## Lethal(2)essential for life protein, l2efl (5577717), Aedes aegypti

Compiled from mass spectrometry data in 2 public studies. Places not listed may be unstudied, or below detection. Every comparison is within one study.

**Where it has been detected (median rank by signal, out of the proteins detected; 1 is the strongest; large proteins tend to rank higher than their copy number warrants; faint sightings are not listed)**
larva; rank 160 of 860 (1 study)
adult female; rank 140 of 450 (1 study)
Aag-2 cells; rank 760 of 1400 (1 study)
Aag-2 cells (Aedes aegypti with Chikungunya virus); rank 780 of 1300 (1 study)